Title: Ubiquitin carboxyl-terminal hydrolase isozyme L1 (Uchl1), Mus musculus [Q9R0P9] (entries 1 to 224 of 448)

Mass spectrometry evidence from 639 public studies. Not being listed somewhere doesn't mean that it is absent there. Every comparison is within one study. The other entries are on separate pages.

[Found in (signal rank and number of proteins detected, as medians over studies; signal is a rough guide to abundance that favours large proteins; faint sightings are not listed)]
1-cell embryo — no. 4 of 2000 (2 studies, 3 to 4)
2-cell embryo — no. 4 of 1800 (2 studies, 3 to 4)
metaphase II oocytes — no. 4 of 1600 (1 study)
8-cell embryo — no. 4 of 1900 (4 studies, 3 to 27)
4-cell embryo — no. 4 of 1700 (4 studies, 3 to 24)
morula — no. 6 of 2400 (4 studies, 3 to 23)
oocytes — no. 6 of 2000 (9 studies, middle half 3 to 13)
blastocyst — no. 13 of 4200 (5 studies, 7 to 79)
germinal vesicle oocytes — no. 13 of 3800 (2 studies, 3 to 23)
MII oocytes — no. 14 of 3800 (4 studies, 3 to 39)
late 2-cell embryo — no. 25 of 5200 (2 studies, 22 to 28)
late 1-cell embryo — no. 26 of 5200 (2 studies, 23 to 30)
cultured hippocampal neurons — no. 26 of 4400 (1 study)
dorsal root ganglion — no. 38 of 7900 (3 studies, 30 to 120)
cortical neurons — no. 38 of 4900 (9 studies, middle half 29 to 41)
primary neurons — no. 40 of 5000 (2 studies, 38 to 42)
sciatic nerve — no. 42 of 5500 (6 studies, 21 to 180)
embryonic cerebral cortex — no. 47 of 6200 (2 studies, 29 to 65)
hippocampal graft (Homo sapiens with Mus musculus) — no. 54 of 7600 (1 study)
peripheral nerve — no. 36 of 2900 (1 study)
cortical neurons (Mus musculus with West Nile virus) — no. 50 of 4800 (1 study)
spermatocytes — no. 61 of 7000 (1 study)
hypothalamus — no. 48 of 3900 (9 studies, middle half 39 to 120)
Neuro-2a cells — no. 64 of 5200 (4 studies, 22 to 160)
brainstem — no. 63 of 5000 (2 studies, 48 to 78)
neuroblastoma tumor — no. 82 of 8200 (2 studies, 76 to 89)
suprachiasmatic nucleus — no. 39 of 1500 (1 study)
striatum — no. 75 of 4700 (11 studies, middle half 65 to 92)
ventral tegmental area — no. 63 of 3200 (1 study)
cerebral cortex — no. 74 of 4400 (16 studies, middle half 63 to 230)
hippocampal CA pyramidal cell layer — no. 69 of 3800 (1 study)
spinal cord — no. 66 of 3300 (6 studies, 21 to 120)
cortico-hippocampal neurons — no. 72 of 3800 (1 study)
brain — no. 79 of 4400 (47 studies, middle half 52 to 230)
midbrain — no. 88 of 5100 (1 study)
hippocampal neurons — no. 110 of 7300 (2 studies, 53 to 170)
spermatogonia — no. 100 of 5900 (2 studies, 89 to 110)
ventral mesencephalon — no. 52 of 1500 (1 study)
corpus callosum — no. 98 of 5100 (2 studies, 29 to 170)
cortex — no. 70 of 2500 (5 studies, 39 to 280)
medial forebrain bundle — no. 54 of 1500 (1 study)
hippocampus — no. 93 of 4100 (49 studies, middle half 64 to 160)
dentate gyrus granule cell layer — no. 90 of 3700 (1 study)
NSC-34 cells — no. 120 of 6300 (1 study)
lens fiber cells — no. 75 of 2300 (1 study)
caudate putamen — no. 60 of 1500 (1 study)
prefrontal cortex — no. 120 of 5600 (4 studies, 64 to 620)
cerebellum — no. 100 of 3400 (13 studies, middle half 79 to 160)
frontal cortex — no. 120 of 4200 (3 studies, 68 to 160)
thalamus — no. 140 of 5200 (2 studies, 59 to 220)
testis — no. 140 of 4800 (10 studies, middle half 100 to 270)
bone marrow-derived macrophages (Mus musculus with Mycobacterium avium) — no. 92 of 2100 (1 study)
motor cortex — no. 92 of 2100 (1 study)
olfactory bulb — no. 130 of 3600 (3 studies, 69 to 160)
lung tumor — no. 140 of 4400 (1 study)
dentate gyrus — no. 130 of 3800 (2 studies, 91 to 180)
nucleus accumbens — no. 93 of 1700 (4 studies, 54 to 240)
inhibitory forebrain neurons — no. 140 of 3800 (1 study)
lens — no. 130 of 3100 (2 studies, 100 to 160)
round spermatids — no. 190 of 6100 (2 studies, 100 to 270)
mixed forebrain culture — no. 150 of 3300 (1 study)
circle of Willis — no. 160 of 4000 (1 study)
oocytes and preimplantation embryos — no. 150 of 2600 (1 study)
brain interstitial fluid — no. 66 of 510 (1 study)
somatosensory cortex — no. 51 of 250 (1 study)
ovary — no. 300 of 6900 (2 studies, 120 to 470)
cortical cultures (Mus musculus with Human alphaherpesvirus 1) — no. 250 of 4100 (1 study)
medial prefrontal cortex — no. 200 of 2400 (1 study)
cortical cultures — no. 210 of 2700 (2 studies, 140 to 290)
urinary catheter (Mus musculus with Enterococcus faecalis) — no. 48 of 140 (1 study)
flexor digitorum brevis muscle — no. 170 of 1700 (1 study)
neocortex — no. 300 of 5100 (1 study)
muscle-tendon junction — no. 250 of 3400 (1 study)
cardiac outflow tract — no. 360 of 6200 (1 study)
full-grown oocytes — no. 300 of 3200 (2 studies, 3 to 590)
retina — no. 330 of 3800 (14 studies, middle half 160 to 480)
neural retina — no. 430 of 6200 (2 studies, 290 to 580)
embryo head — no. 500 of 7400 (1 study)
hippocampal slice culture — no. 250 of 1800 (1 study)
CGR8 cells — no. 460 of 6000 (1 study)
retinal progenitor cells — no. 420 of 4700 (1 study)
Purkinje cells — no. 320 of 2600 (1 study)
aorta — no. 350 of 2800 (6 studies, 130 to 460)
spinal cord stem cell cultures — no. 470 of 4900 (1 study)
tendon — no. 380 of 3000 (2 studies, 200 to 550)
forebrain excitatory neurons — no. 480 of 4700 (1 study)
forebrain — no. 480 of 4700 (2 studies, 56 to 910)
osteoclasts — no. 440 of 3400 (1 study)
intestine — no. 690 of 7600 (3 studies, 370 to 2200)
large intestine — no. 680 of 7300 (1 study)
sperm — no. 520 of 4200 (3 studies, 460 to 2000)
thoracic aorta — no. 530 of 4400 (2 studies, 360 to 700)
pluripotent stem cells — no. 680 of 7000 (1 study)
posterior presomitic mesoderm — no. 730 of 7400 (1 study)
gastruloids — no. 630 of 5000 (1 study)
pancreatic cancer cells — no. 770 of 7100 (1 study)
cortical astrocytes — no. 570 of 3900 (2 studies, 150 to 990)
soleus muscle — no. 570 of 3500 (8 studies, middle half 510 to 860)
embryo — no. 710 of 5400 (2 studies, 23 to 1400)
spinal cord neural stem cells — no. 710 of 5400 (1 study)
aortic arch — no. 430 of 1900 (2 studies, 290 to 570)
renal proximal tubule cells — no. 460 of 2000 (1 study)
cortical projection neurons — no. 390 of 1400 (1 study)
cochlea — no. 370 of 1300 (1 study)
bone marrow pro/pre-B cells — no. 680 of 4200 (1 study)
small mesenteric artery — no. 360 of 1100 (1 study)
subcutaneous white adipose tissue — no. 850 of 6100 (3 studies, 600 to 920)
MIN6 cells — no. 820 of 5600 (2 studies, 430 to 1200)
astrocytes — no. 910 of 6800 (2 studies, 330 to 1500)
neural progenitor cells — no. 530 of 2400 (3 studies, 49 to 1000)
head — no. 890 of 5800 (1 study)
B16-F10 cells — no. 1000 of 7400 (1 study)
primary myoblasts — no. 940 of 6000 (1 study)
stomach — no. 1100 of 7700 (3 studies, 650 to 1300)
anterior presomitic mesoderm — no. 1100 of 7500 (1 study)
calvarial osteoblasts — no. 860 of 4800 (1 study)
cerebrospinal fluid — no. 530 of 1800 (5 studies, 230 to 750)
prostate — no. 700 of 3100 (2 studies, 610 to 780)
neural stem cells — no. 760 of 3600 (4 studies, 330 to 850)
intestinal crypts — no. 810 of 4100 (1 study)
blood plasma — no. 630 of 2400 (1 study)
pancreatic islets — no. 980 of 5700 (6 studies, 610 to 2200)
paw skin — no. 1100 of 6900 (2 studies, 910 to 1300)
liver sinusoidal endothelial cells — no. 1000 of 6500 (1 study)
B16 cells — no. 990 of 5600 (1 study)
glomeruli — no. 1300 of 9700 (1 study)
brain endothelial cells — no. 890 of 4300 (5 studies, 560 to 1100)
pericytes — no. 960 of 5000 (1 study)
gonadal white adipocytes — no. 1200 of 7600 (1 study)
superior mesenteric artery — no. 680 of 2400 (1 study)
somites — no. 1200 of 7500 (1 study)
cecum — no. 920 of 4200 (1 study)
embryonic stem cells — no. 1000 of 4900 (26 studies, middle half 770 to 1300)
iKras PDAC cells — no. 1100 of 5100 (1 study)
pancreatic epithelial cells — no. 1100 of 5400 (1 study)
TtT/GF cells — no. 690 of 2000 (1 study)
bone marrow-derived dendritic cells — no. 930 of 3200 (1 study)
mIMCD-3 cells — no. 1200 of 5100 (2 studies, 280 to 2100)
BV-2 cells — no. 1300 of 6100 (4 studies, 360 to 2500)
right ventricle — no. 1200 of 4800 (4 studies, 1000 to 1400)
glomerulus — no. 1100 of 4200 (5 studies, 480 to 3700)
immortalized bone marrow-derived macrophages — no. 1100 of 3900 (4 studies, 780 to 2200)
middle cerebral artery — no. 580 of 1100 (1 study)
aortic root — no. 880 of 2400 (1 study)
heart left ventricle — no. 1100 of 3500 (4 studies, 680 to 1100)
right atrium — no. 1400 of 5500 (1 study)
cardiac endothelial cells — no. 860 of 2100 (1 study)
cultured microglia — no. 1600 of 7000 (1 study)
pulmonary artery smooth muscle cells — no. 880 of 2200 (1 study)
small cell lung cancer cells — no. 1400 of 5700 (1 study)
skin — no. 1000 of 2700 (3 studies, 590 to 2100)
embryonic fibroblasts — no. 1400 of 5100 (22 studies, middle half 820 to 2000)
IMG microglial cells — no. 1700 of 7700 (2 studies, 1700 to 1800)
left atrium — no. 1400 of 5500 (1 study)
pre-B cells — no. 1100 of 3000 (2 studies, 1000 to 1100)
bone marrow-derived macrophages — no. 1300 of 4300 (10 studies, middle half 940 to 1800)
skeletal muscle — no. 1200 of 3600 (13 studies, middle half 910 to 1600)
colon — no. 1200 of 3400 (11 studies, middle half 1000 to 1500)
heart — no. 1200 of 3400 (29 studies, middle half 950 to 1600)
mini-oocytes — no. 1600 of 6000 (1 study)
small intestine — no. 1600 of 6000 (2 studies, 1200 to 1900)
diaphragm — no. 1700 of 6100 (1 study)
muscle — no. 1200 of 3500 (1 study)
microglia — no. 1700 of 6000 (9 studies, middle half 1300 to 2400)
cerebral microvessels — no. 1100 of 2300 (1 study)
forepaw — no. 1300 of 3500 (1 study)
adipose tissue — no. 1800 of 6500 (1 study)
lung — no. 1800 of 6500 (12 studies, middle half 1500 to 2200)
left ventricle — no. 1600 of 4700 (6 studies, 1000 to 1700)
jejunum — no. 1900 of 6700 (2 studies, 1400 to 2300)
granulosa cells — no. 1300 of 3200 (1 study)
tibialis anterior muscle — no. 1300 of 3000 (1 study)
cortical GFP-negative cells — no. 1600 of 4700 (1 study)
gastrocnemius muscle — no. 1400 of 3400 (5 studies, 890 to 1500)
CD8+ T cells — no. 2000 of 6700 (7 studies, 450 to 4100)
quadriceps muscle — no. 1700 of 4700 (2 studies, 1700 to 1800)
lung fibroblasts — no. 2200 of 7100 (1 study)
kidney — no. 2000 of 6000 (13 studies, middle half 1500 to 2500)
GT1-7 cells — no. 1600 of 3700 (1 study)
rectus femoris muscle — no. 1400 of 2700 (1 study)
muscle stem cells — no. 2100 of 5900 (2 studies, 990 to 3200)
tail tendon — no. 1300 of 2300 (1 study)
epididymal white adipose tissue — no. 2200 of 6200 (3 studies, 2000 to 2300)
T-cell blasts — no. 1900 of 4100 (1 study)
heart infarct border zone — no. 1600 of 2900 (1 study)
dorsal root ganglion macrophages — no. 1300 of 1900 (1 study)
femur — no. 2300 of 6200 (1 study)
gonadal adipose tissue — no. 2400 of 6400 (1 study)
LLC cells — no. 2200 of 5500 (1 study)
calvaria — no. 2000 of 4600 (1 study)
BMA3.1A7 cells — no. 2300 of 5500 (1 study)
forearm bone — no. 2500 of 6400 (1 study)
saliva — no. 1700 of 2700 (1 study)
brown adipose tissue — no. 2200 of 4700 (7 studies, 1500 to 4200)
alveolar type 2 cells — no. 2000 of 3700 (1 study)
glomerular endothelial cells — no. 2000 of 4000 (1 study)
subcutaneous adipose tissue — no. 2600 of 6200 (2 studies, 920 to 4200)
pelvis — no. 2600 of 6100 (1 study)
CLU177 cells — no. 2200 of 4100 (1 study)
spleen — no. 3100 of 7400 (8 studies, middle half 1800 to 3500)
kidney medullary cells — no. 2400 of 4200 (1 study)
bone marrow — no. 2800 of 5800 (2 studies, 1700 to 4000)
back skin — no. 2300 of 3600 (1 study)
proximal colon — no. 2900 of 5900 (1 study)
fibroblasts — no. 3100 of 6400 (2 studies, 1900 to 4400)
submandibular gland — no. 2500 of 3900 (1 study)
spleen B cells — no. 3100 of 5900 (2 studies, 2200 to 4000)
ileum — no. 3200 of 6100 (1 study)
C2C12 cells — no. 3600 of 7200 (1 study)
cytotoxic T cells — no. 3400 of 6700 (4 studies, 2000 to 3600)
pancreas — no. 3700 of 7400 (2 studies, 2600 to 4800)
kidney glomerulus — no. 4000 of 8800 (1 study)
sublingual gland — no. 2700 of 3900 (1 study)
pancreatic cancer organoids — no. 3100 of 5100 (1 study)
colon (Mus musculus with Citrobacter rodentium) — no. 3000 of 4700 (1 study)
distal colon — no. 3400 of 6000 (1 study)
activated B cells — no. 3900 of 7800 (2 studies, 3800 to 3900)
spinal cord macrophages — no. 4000 of 8400 (1 study)
visceral adipose tissue — no. 3500 of 6300 (2 studies, 2200 to 4900)
lung adenocarcinoma cells — no. 3400 of 5500 (1 study)
preosteoclasts — no. 3500 of 5600 (1 study)
thymus — no. 4200 of 7900 (2 studies, 3800 to 4700)
skin fibroblasts — no. 3500 of 5400 (1 study)
T cells — no. 4300 of 7400 (1 study)